Zymomonas mobilis ZMO0889 – Aldose 1-epimerase

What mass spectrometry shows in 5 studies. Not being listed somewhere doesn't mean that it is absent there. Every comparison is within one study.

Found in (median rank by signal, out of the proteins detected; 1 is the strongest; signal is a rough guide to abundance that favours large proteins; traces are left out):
cultured cells | rank 730 of 1500 (5 studies, 500 to 920)

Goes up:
cellobiose-adapted growth vs glucose growth — cell pellets of Zymomonas mobilis ZM4 expressing Caulobacter crescentus glycosyl hydrolase GH3 — 4x (n=3)
sucrose-adapted growth vs glucose growth — cell pellets of Zymomonas mobilis ZM4 expressing Caulobacter crescentus glycosyl hydrolase GH3 — 4.8x (n=3)
sucrose-adapted growth vs glucose growth — extracellular fraction (culture supernatant) of Zymomonas mobilis ZM4 expressing Caulobacter crescentus glycosyl hydrolase GH3 — 2.7x (n=3)
minimal vs rich medium, anaerobic, growth phase — Zymomonas mobilis ZM4 cells grown in minimal medium with glucose vs Zymomonas mobilis ZM4 cells grown in rich medium with glucose — 2.9x (n=3)
minimal vs rich medium, anaerobic, stationary phase — Zymomonas mobilis ZM4 cells grown in minimal medium with glucose vs Zymomonas mobilis ZM4 cells grown in rich medium with glucose — 2.3x (n=3)
0.3 M ethanol vs untreated minimal medium — Zymomonas mobilis ZM4 cultures grown anaerobically — 3.5x (n=3)
0.6 M ethanol vs untreated minimal medium — Zymomonas mobilis ZM4 cultures grown anaerobically — 3.5x (n=3)
0.8 M ethanol vs untreated minimal medium — Zymomonas mobilis ZM4 cultures grown anaerobically — 3.2x (n=3)
0.1 M isobutanol vs untreated minimal medium — Zymomonas mobilis ZM4 cultures grown anaerobically — 1.6x (n=4)
0.15 M isobutanol vs untreated minimal medium — Zymomonas mobilis ZM4 cultures grown anaerobically — 1.8x (n=4)

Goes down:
oxygen exposure for 120 min vs anaerobic time zero — Zymomonas mobilis ZM4 cultures in minimal glucose medium — 1.7x (n=3)
aerobic vs anaerobic growth, rich medium, growth phase — Zymomonas mobilis ZM4 cells grown in rich medium with glucose — 5.1x (n=3)
aerobic vs anaerobic growth, rich medium, stationary phase — Zymomonas mobilis ZM4 cells grown in rich medium with glucose — 19x (n=3)
25% hydrolysate vs minimal medium — Zymomonas mobilis ZM4 cultures grown anaerobically — 1.6x (n=3)
50% hydrolysate vs minimal medium — Zymomonas mobilis ZM4 cultures grown anaerobically — 1.8x (n=3)
100% hydrolysate vs minimal medium — Zymomonas mobilis ZM4 cultures grown anaerobically — 1.8x (n=3)